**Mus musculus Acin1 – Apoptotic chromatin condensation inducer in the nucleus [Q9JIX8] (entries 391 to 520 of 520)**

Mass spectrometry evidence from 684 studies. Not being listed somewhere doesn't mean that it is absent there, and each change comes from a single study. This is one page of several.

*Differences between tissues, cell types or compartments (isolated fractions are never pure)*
- nuclear extract vs cytosolic fraction — fractions of E14 mouse embryonic stem cells — 14× higher (n=2)
- crypt region (Paneth cell-enriched) vs villi — laser-capture microdissected regions of mouse small intestine — 2.6× higher (n=3)
- crypt region (Paneth cell-enriched) vs smooth muscle — laser-capture microdissected regions of mouse small intestine — 2.5× higher (n=3)
- kidney vs brain — Mus musculus — 1.5× higher (n=2)
- liver vs brain — Mus musculus — 1.4× higher (n=2)
- lung vs kidney — Mus musculus — quantified only in lung (n=3)
- lung vs liver, ZT7 — Mus musculus nuclear extract — 2.9× lower (n=3)
- nucleus vs whole cell input — mouse neural stem cells — 7.1× higher (n=4)
- nucleus vs cytosol — mouse neural stem cells — 11× higher (n=4)
- podocytes vs endothelial cells — Mus musculus — 1.7× lower (n=5)
- outer nuclear layer vs photoreceptor segments, in control mice — Mus musculus — 14× higher (n=6)
- TIS vs parental cell lysate — Mus musculus T-cell blasts — 13× lower (n=3)
- exosomes vs parental cell lysate — Mus musculus T-cell blasts — 2.4× lower (n=3)
- TIS vs parental cell lysate — Mus musculus T-cell blasts — 2.6× lower (n=3)
- exosomes vs parental cell lysate — Mus musculus T-cell blasts — 5.9× lower (n=3)
- thymus vs spleen — Mus musculus — 2.1× lower (n=3)

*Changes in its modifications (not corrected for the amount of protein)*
- S1103 phosphorylation (Q9JIX8): HBSS starvation (1 h) vs fed DMEM, in ULK1-re-expressing cells — ULK1/ULK2 double knockout mouse embryonic fibroblasts — 3.8× lower (n=5)
- S1160 phosphorylation (Q9JIX8): pilocarpine-induced status epilepticus vs mock treatment, both 4 h after, diazepam given to both — hippocampus of adult male C57BL/6N mice — 1.9× higher (n=4)
- S1326 phosphorylation (Q9JIX8): dexamethasone vs untreated, both insulin-stimulated — mouse 3T3-L1 adipocytes differentiated in culture — 2.4× higher (n=4)
- S1326 phosphorylation (Q9JIX8): TNF vs untreated, both insulin-stimulated — mouse 3T3-L1 adipocytes differentiated in culture — 2.1× higher (n=4)
- S1326 phosphorylation (Q9JIX8): antimycin A vs untreated, both insulin-stimulated — mouse 3T3-L1 adipocytes differentiated in culture — 2.2× higher (n=4)
- S1326 phosphorylation (Q9JIX8): dexamethasone vs untreated, both unstimulated — mouse 3T3-L1 adipocytes differentiated in culture — 2.1× higher (n=4)
- S1328 phosphorylation (Q9JIX8): dexamethasone vs untreated, both insulin-stimulated — mouse 3T3-L1 adipocytes differentiated in culture — 2.6× higher (n=4)
- S1328 phosphorylation (Q9JIX8): TNF vs untreated, both insulin-stimulated — mouse 3T3-L1 adipocytes differentiated in culture — 2.3× higher (n=4)
- S1328 phosphorylation (Q9JIX8): antimycin A vs untreated, both insulin-stimulated — mouse 3T3-L1 adipocytes differentiated in culture — 2.3× higher (n=4)
- S1328 phosphorylation (Q9JIX8): dexamethasone vs untreated, both unstimulated — mouse 3T3-L1 adipocytes differentiated in culture — 2.2× higher (n=4)
- S206 phosphorylation (Q9JIX8): insulin (100 nM, 10 min) vs no insulin, in control cells — mouse 3T3-L1 adipocytes differentiated in culture — 6.1× higher (n=6)
- S206 phosphorylation (Q9JIX8): insulin (100 nM, 10 min) vs no insulin, in dexamethasone-treated cells — mouse 3T3-L1 adipocytes differentiated in culture — 17× higher (n=4)
- S206 and/or S207 phosphorylation (Q9JIX8): MEK inhibitor vs DMSO — mouse Ba/F3 pro-B cells expressing JAK2 V617F — 8.4× lower (n=4)
- S208 phosphorylation (Q9JIX8): insulin (100 nM, 10 min) vs no insulin, in control cells — mouse 3T3-L1 adipocytes differentiated in culture — 1.6× higher (n=6)
- S208 phosphorylation (Q9JIX8): insulin (100 nM, 10 min) vs no insulin, in dexamethasone-treated cells — mouse 3T3-L1 adipocytes differentiated in culture — 1.7× higher (n=4)
- S208 phosphorylation (Q9JIX8): insulin (100 nM, 10 min) vs no insulin, in MPQ-treated cells — mouse 3T3-L1 adipocytes differentiated in culture — 2.1× higher (n=4)
- S208 phosphorylation (Q9JIX8): MEK inhibitor vs DMSO — mouse Ba/F3 pro-B cells expressing JAK2 V617F — 3.3× lower (n=4)
- S216 phosphorylation (Q9JIX8): hepatocyte Lkb1 knockout vs wild type, fasted — liver of adult male fasted mice with inducible hepatocyte-specific Lkb1 deletion or Cre-negative Lkb1 flox littermate controls — quantified only in WT fasted (n=4)
- S295 phosphorylation (Q9JIX8): Ybx1 shRNA knockdown vs non-targeting shRNA — mouse Ba/F3 pro-B cells expressing JAK2 V617F — 1.6× higher (n=4)
- S382 phosphorylation (Q9JIX8): pilocarpine-induced status epilepticus vs mock treatment, both 4 h after, diazepam given to both — hippocampus of adult male C57BL/6N mice — 1.8× higher (n=4)
- S387 phosphorylation (Q9JIX8): quizartinib (24 h) vs untreated — mouse Ba/F3 cells expressing FLT3-ITD with the insertion in the juxtamembrane domain — 2.2× higher (n=4)
- S387 phosphorylation (Q9JIX8): HBSS starvation (1 h) vs fed DMEM, in ULK1-re-expressing cells — ULK1/ULK2 double knockout mouse embryonic fibroblasts — 2.4× higher (n=5)
- S389 phosphorylation (Q9JIX8): dexamethasone vs untreated, both insulin-stimulated — mouse 3T3-L1 adipocytes differentiated in culture — 1.5× higher (n=4)
- S389 phosphorylation (Q9JIX8): ruxolitinib and EPO vs EPO alone, wild-type JAK2 — mouse Ba/F3 pro-B cells expressing JAK2 — 1.7× higher (n=4)
- S391 phosphorylation (Q9JIX8): dexamethasone vs untreated, both insulin-stimulated — mouse 3T3-L1 adipocytes differentiated in culture — 1.5× higher (n=4)
- S391 phosphorylation (Q9JIX8): EPO vs untreated, wild-type JAK2 — mouse Ba/F3 pro-B cells expressing JAK2 — 1.5× lower (n=4)
- S391 phosphorylation (Q9JIX8): ruxolitinib and EPO vs EPO alone, wild-type JAK2 — mouse Ba/F3 pro-B cells expressing JAK2 — 1.8× higher (n=4)
- S413 phosphorylation (Q9JIX8): ruxolitinib and EPO vs EPO alone, wild-type JAK2 — mouse Ba/F3 pro-B cells expressing JAK2 — 1.8× higher (n=4)
- S413 phosphorylation (Q9JIX8): Fgfr2 lacking exon 18 overexpression vs GFP — mouse NMuMG mammary epithelial cells stably expressing the indicated construct — 2.7× lower (n=4)
- S413 and/or T417 phosphorylation (Q9JIX8): 32 °C vs 37 °C, both in 350 mOsm/l medium — quiescent primary lung fibroblasts from mice, grown to confluence in culture — 1.4× lower (n=2)
- S454 phosphorylation (Q9JIX8): chronic insulin vs untreated, both insulin-stimulated — mouse 3T3-L1 adipocytes differentiated in culture — 1.6× higher (n=4)
- S454 phosphorylation (Q9JIX8): dexamethasone vs untreated, both unstimulated — mouse 3T3-L1 adipocytes differentiated in culture — 2.3× higher (n=4)
- S454 phosphorylation (Q9JIX8): ruxolitinib and EPO vs EPO alone, wild-type JAK2 — mouse Ba/F3 pro-B cells expressing JAK2 — 1.8× higher (n=4)
- S454 phosphorylation (Q9JIX8): MEK inhibitor vs DMSO — mouse Ba/F3 pro-B cells expressing JAK2 V617F — 1.8× lower (n=4)
- S477 phosphorylation (Q9JIX8): ErbB2 knock-in with ERRα knockout vs wild type — hearts of 15-week-old male FVB mice — 1.8× higher (n=5)
- S479 phosphorylation (Q9JIX8): chronic insulin vs untreated, both insulin-stimulated — mouse 3T3-L1 adipocytes differentiated in culture — 1.5× higher (n=4)
- S479 phosphorylation (Q9JIX8): EPO vs untreated, wild-type JAK2 — mouse Ba/F3 pro-B cells expressing JAK2 — 1.6× lower (n=4)
- S479 phosphorylation (Q9JIX8): ruxolitinib and EPO vs EPO alone, wild-type JAK2 — mouse Ba/F3 pro-B cells expressing JAK2 — 1.6× higher (n=4)
- S482 phosphorylation (Q9JIX8): dexamethasone vs untreated, both insulin-stimulated — mouse 3T3-L1 adipocytes differentiated in culture — 1.6× higher (n=4)
- S482 phosphorylation (Q9JIX8): dexamethasone vs untreated, both unstimulated — mouse 3T3-L1 adipocytes differentiated in culture — 1.7× higher (n=4)
- S482 phosphorylation (Q9JIX8): quizartinib (24 h) vs untreated — mouse Ba/F3 cells expressing FLT3-ITD with the insertion in the juxtamembrane domain — 2.1× higher (n=4)
- S491 phosphorylation (Q9JIX8): JAK2 V617F vs wild-type JAK2, both untreated — mouse Ba/F3 pro-B cells expressing JAK2 — 2.7× higher (n=4)
- S491 phosphorylation (Q9JIX8): EPO vs untreated, wild-type JAK2 — mouse Ba/F3 pro-B cells expressing JAK2 — 6.5× higher (n=4)
- S491 phosphorylation (Q9JIX8): quizartinib (24 h) vs untreated — mouse Ba/F3 cells expressing FLT3-ITD with the insertion in the juxtamembrane domain — 1.6× higher (n=4)
- S491 phosphorylation (Q9JIX8): pilocarpine-induced status epilepticus vs mock treatment, both 4 h after, diazepam given to both — hippocampus of adult male C57BL/6N mice — 1.4× lower (n=4)
- S497 phosphorylation (Q9JIX8): chronic insulin vs untreated, both insulin-stimulated — mouse 3T3-L1 adipocytes differentiated in culture — 1.6× higher (n=4)
- S497 phosphorylation (Q9JIX8): EPO vs untreated, wild-type JAK2 — mouse Ba/F3 pro-B cells expressing JAK2 — 1.8× lower (n=4)
- S497 phosphorylation (Q9JIX8): ruxolitinib and EPO vs EPO alone, wild-type JAK2 — mouse Ba/F3 pro-B cells expressing JAK2 — 1.8× higher (n=4)
- S506 phosphorylation (B8JJ88): Dp1Tyb (three Dyrk1a copies) vs Dp1Tyb with Dyrk1a reduced to two copies — embryonic hearts of E13.5 mice — 1.4× lower (n=5)
- S561 phosphorylation (Q9JIX8): pilocarpine-induced status epilepticus vs mock treatment, both 4 h after, diazepam given to both — hippocampus of adult male C57BL/6N mice — 1.4× higher (n=4)
- S561 phosphorylation (Q9JIX8): 32 °C vs 37 °C, both in 350 mOsm/l medium — quiescent primary lung fibroblasts from mice, grown to confluence in culture — 2.1× lower (n=2)
- S561 phosphorylation (Q9JIX8): compound 258 (30 min) vs vehicle (30 min) — muscle bundles of mice — 3× higher (n=5)
- S583 phosphorylation (Q9JIX8): JAK2 V617F vs wild-type JAK2, both untreated — mouse Ba/F3 pro-B cells expressing JAK2 — quantified only in V617F untreated (n=4)
- S583 phosphorylation (Q9JIX8): EPO vs untreated, wild-type JAK2 — mouse Ba/F3 pro-B cells expressing JAK2 — quantified only in WT EPO (n=4)
- S583+S585+S586 phosphorylation (Q9JIX8): TrkC D240A;D242A knock-in vs wild type — cortex of 4-6 week-old mice — 1.5× lower (n=4)
- S655 phosphorylation (Q9JIX8): chronic insulin vs untreated, both insulin-stimulated — mouse 3T3-L1 adipocytes differentiated in culture — 1.6× higher (n=4)
- S655 phosphorylation (Q9JIX8): quizartinib (24 h) vs untreated — mouse Ba/F3 cells expressing FLT3-ITD with the insertion in the juxtamembrane domain — 1.6× higher (n=4)
- S655 phosphorylation (Q9JIX8): 4OHT induction of cRAF-ErT2 (2 h) vs non-induced, both with DMSO — Erk1-knockout, Erk2-null mouse embryonic stem cells expressing analogue-sensitive Erk2 Q103A and inducible cRAF-ErT2 — 1.8× lower (n=3)
- S655 phosphorylation (Q9JIX8): 1-NM-PP1 vs DMSO pretreatment, both with 4OHT induction — Erk1-knockout, Erk2-null mouse embryonic stem cells expressing analogue-sensitive Erk2 Q103A and inducible cRAF-ErT2 — 1.7× higher (n=3)
- S655 phosphorylation (Q9JIX8): hepatocyte Lkb1 knockout vs wild type, fasted — liver of adult male fasted mice with inducible hepatocyte-specific Lkb1 deletion or Cre-negative Lkb1 flox littermate controls — 10× lower (n=4)
- S655 phosphorylation (Q9JIX8): 32 °C vs 37 °C, both in 350 mOsm/l medium — quiescent primary lung fibroblasts from mice, grown to confluence in culture — 1.8× higher (n=2)
- S657 phosphorylation (Q9JIX8): chronic insulin vs untreated, both insulin-stimulated — mouse 3T3-L1 adipocytes differentiated in culture — 1.6× higher (n=4)
- S657 phosphorylation (Q9JIX8): quizartinib (24 h) vs untreated — mouse Ba/F3 cells expressing FLT3-ITD with the insertion in the juxtamembrane domain — 1.6× higher (n=4)
- S657 phosphorylation (Q9JIX8): 4OHT induction of cRAF-ErT2 (2 h) vs non-induced, both with DMSO — Erk1-knockout, Erk2-null mouse embryonic stem cells expressing analogue-sensitive Erk2 Q103A and inducible cRAF-ErT2 — 1.8× lower (n=3)
- S657 phosphorylation (Q9JIX8): 32 °C vs 37 °C, both in 350 mOsm/l medium — quiescent primary lung fibroblasts from mice, grown to confluence in culture — 1.8× higher (n=2)
- S661 phosphorylation (Q9JIX8): EPO vs untreated, wild-type JAK2 — mouse Ba/F3 pro-B cells expressing JAK2 — quantified only in WT untreated (n=4)
- S661 phosphorylation (Q9JIX8): ruxolitinib and EPO vs EPO alone, wild-type JAK2 — mouse Ba/F3 pro-B cells expressing JAK2 — quantified only in WT RUX+EPO (n=4)
- S661 phosphorylation (Q9JIX8): 4OHT induction of cRAF-ErT2 (2 h) vs non-induced, both with DMSO — Erk1-knockout, Erk2-null mouse embryonic stem cells expressing analogue-sensitive Erk2 Q103A and inducible cRAF-ErT2 — 2× lower (n=3)
- S661 phosphorylation (Q9JIX8): 1-NM-PP1 vs DMSO pretreatment, both with 4OHT induction — Erk1-knockout, Erk2-null mouse embryonic stem cells expressing analogue-sensitive Erk2 Q103A and inducible cRAF-ErT2 — 1.7× higher (n=3)
- S661 phosphorylation (Q9JIX8): 32 °C vs 37 °C, both in 350 mOsm/l medium — quiescent primary lung fibroblasts from mice, grown to confluence in culture — 1.7× higher (n=2)
- S667 phosphorylation (Q9JIX8): etoposide (0.5 µM, 4 h) vs untreated — mouse embryonic stem cells grown in SILAC medium — 1.8× lower (n=2)
- S710 phosphorylation (Q9JIX8): insulin (100 nM, 10 min) vs no insulin, in control cells — mouse 3T3-L1 adipocytes differentiated in culture — 2× higher (n=6)
- S710 phosphorylation (Q9JIX8): insulin (100 nM, 10 min) vs no insulin, in MPQ-treated cells — mouse 3T3-L1 adipocytes differentiated in culture — 2.7× higher (n=4)
- S710 phosphorylation (Q9JIX8): insulin (100 nM, 10 min) vs no insulin, in antimycin A-treated cells — mouse 3T3-L1 adipocytes differentiated in culture — 2.1× higher (n=4)
- S710 phosphorylation (Q9JIX8): chronic insulin vs untreated, both insulin-stimulated — mouse 3T3-L1 adipocytes differentiated in culture — 2.4× lower (n=4)
- S710 phosphorylation (Q9JIX8): dexamethasone vs untreated, both unstimulated — mouse 3T3-L1 adipocytes differentiated in culture — 1.8× higher (n=4)
- S710 phosphorylation (Q9JIX8): MEK inhibitor vs DMSO — mouse Ba/F3 pro-B cells expressing JAK2 V617F — 3.2× lower (n=4)
- S710 phosphorylation (Q9JIX8): quizartinib (24 h) vs untreated — mouse Ba/F3 cells expressing FLT3-ITD with the insertion in the juxtamembrane domain — 1.9× lower (n=4)
- S710 phosphorylation (Q9JIX8): HBSS starvation (1 h) vs fed DMEM, in ULK1-re-expressing cells — ULK1/ULK2 double knockout mouse embryonic fibroblasts — 2.6× lower (n=5)
- S710 phosphorylation (Q9JIX8): pilocarpine-induced status epilepticus vs mock treatment, both 4 h after, diazepam given to both — hippocampus of adult male C57BL/6N mice — 1.4× higher (n=4)
- S710 phosphorylation (Q9JIX8): pilocarpine-induced status epilepticus vs mock treatment, both 24 h after, diazepam given to both — hippocampus of adult male C57BL/6N mice — 1.4× higher (n=4)
- S710 phosphorylation (Q9JIX8): pilocarpine-induced status epilepticus vs mock treatment, 4 h, both given diazepam — hippocampus of adult male C57BL/6N mice — 2.8× higher (n=4)
- S729 phosphorylation (Q9JIX8): chronic insulin vs untreated, both insulin-stimulated — mouse 3T3-L1 adipocytes differentiated in culture — 1.5× higher (n=4)
- S729 phosphorylation (Q9JIX8): quizartinib (24 h) vs untreated — mouse Ba/F3 cells expressing FLT3-ITD with the insertion in the juxtamembrane domain — 1.6× higher (n=4)
- S729 phosphorylation (Q9JIX8): hepatocyte Lkb1 knockout vs wild type, fasted — liver of adult male fasted mice with inducible hepatocyte-specific Lkb1 deletion or Cre-negative Lkb1 flox littermate controls — 6.9× lower (n=4)
- S729 phosphorylation (Q9JIX8): Fgfr2 lacking exon 18 overexpression vs GFP — mouse NMuMG mammary epithelial cells stably expressing the indicated construct — 1.7× lower (n=4)
- S825 phosphorylation (Q9JIX8): EPO vs untreated, wild-type JAK2 — mouse Ba/F3 pro-B cells expressing JAK2 — 6.5× higher (n=4)
- S825 phosphorylation (Q9JIX8): pilocarpine-induced status epilepticus vs mock treatment, both 4 h after, diazepam given to both — hippocampus of adult male C57BL/6N mice — 1.5× lower (n=4)
- S825 phosphorylation (Q9JIX8): apoE4 vs apoE3 expression — isogenic mouse Neuro-2a cells expressing human apoE — 5.8× higher (n=3)
- S825 phosphorylation (Q9JIX8): norepinephrine (30 min) vs untreated — isolated pancreatic islets of mice — 1.5× lower (n=3)
- S828 phosphorylation (Q9JIX8): pilocarpine-induced status epilepticus vs mock treatment, both 4 h after, diazepam given to both — hippocampus of adult male C57BL/6N mice — 1.5× lower (n=4)
- S828 phosphorylation (Q9JIX8): norepinephrine (30 min) vs untreated — isolated pancreatic islets of mice — 1.6× lower (n=3)
- S838 phosphorylation (Q9JIX8): chronic insulin vs untreated, both insulin-stimulated — mouse 3T3-L1 adipocytes differentiated in culture — 1.7× higher (n=4)
- S838 phosphorylation (Q9JIX8): EPO vs untreated, wild-type JAK2 — mouse Ba/F3 pro-B cells expressing JAK2 — 1.9× lower (n=4)
- S838 phosphorylation (Q9JIX8): 32 °C vs 37 °C, both in 350 mOsm/l medium — quiescent primary lung fibroblasts from mice, grown to confluence in culture — 1.8× lower (n=2)
- S838 phosphorylation (Q9JIX8): day 3 vs day 1 after plating, Erk1 R84H — mouse NIH3T3 cell clones stably expressing human Erk1 — 2.5× lower (n=3)
- S863 phosphorylation (Q9JIX8): norepinephrine (30 min) vs untreated — isolated pancreatic islets of mice — 1.5× lower (n=3)
- S898 phosphorylation (Q9JIX8): chronic insulin vs untreated, both insulin-stimulated — mouse 3T3-L1 adipocytes differentiated in culture — 1.7× higher (n=4)
- S898 phosphorylation (Q9JIX8): JAK2 V617F vs wild-type JAK2, both untreated — mouse Ba/F3 pro-B cells expressing JAK2 — 1.6× lower (n=4)
- S898 phosphorylation (Q9JIX8): EPO vs untreated, wild-type JAK2 — mouse Ba/F3 pro-B cells expressing JAK2 — 1.9× lower (n=4)
- S898 phosphorylation (Q9JIX8): quizartinib (24 h) vs untreated — mouse Ba/F3 cells expressing FLT3-ITD with the insertion in the juxtamembrane domain — 1.7× higher (n=4)
- S980 phosphorylation (Q9JIX8): pilocarpine-induced status epilepticus vs mock treatment, both 4 h after, diazepam given to both — hippocampus of adult male C57BL/6N mice — 3.2× higher (n=4)
- S989 phosphorylation (Q9JIX8): BVD-523 vs no inhibitor, Erk1 R84S, day 3 — mouse NIH3T3 cell clones stably expressing human Erk1 — 4.8× lower (n=3)
- T1158 phosphorylation (Q9JIX8): pilocarpine-induced status epilepticus vs mock treatment, both 24 h after, diazepam given to both — hippocampus of adult male C57BL/6N mice — 1.6× higher (n=4)
- T1329 phosphorylation (Q9JIX8): dexamethasone vs untreated, both insulin-stimulated — mouse 3T3-L1 adipocytes differentiated in culture — 2.6× higher (n=4)
- T1329 phosphorylation (Q9JIX8): TNF vs untreated, both insulin-stimulated — mouse 3T3-L1 adipocytes differentiated in culture — 2.2× higher (n=4)
- T1329 phosphorylation (Q9JIX8): antimycin A vs untreated, both insulin-stimulated — mouse 3T3-L1 adipocytes differentiated in culture — 2.4× higher (n=4)
- T1329 phosphorylation (Q9JIX8): dexamethasone vs untreated, both unstimulated — mouse 3T3-L1 adipocytes differentiated in culture — 2× higher (n=4)
- T417 phosphorylation (Q9JIX8): ruxolitinib and EPO vs EPO alone, wild-type JAK2 — mouse Ba/F3 pro-B cells expressing JAK2 — 1.7× higher (n=4)
- T417 phosphorylation (Q9JIX8): Ybx1 shRNA knockdown vs non-targeting shRNA — mouse Ba/F3 pro-B cells expressing JAK2 V617F — 1.8× lower (n=4)
- T431 phosphorylation (Q9JIX8): chronic insulin vs untreated, both insulin-stimulated — mouse 3T3-L1 adipocytes differentiated in culture — 1.7× higher (n=4)
- T431 phosphorylation (Q9JIX8): dexamethasone vs untreated, both unstimulated — mouse 3T3-L1 adipocytes differentiated in culture — 2.8× higher (n=4)
- T830 phosphorylation (Q9JIX8): norepinephrine (30 min) vs untreated — isolated pancreatic islets of mice — 2× lower (n=3)
- T991 phosphorylation (Q9JIX8): high KCl (56 mM, 5 min) vs low KCl (5.6 mM, 5 min) — cultured hippocampal neurons from mouse embryos (DIV21) — 1.4× higher (n=4)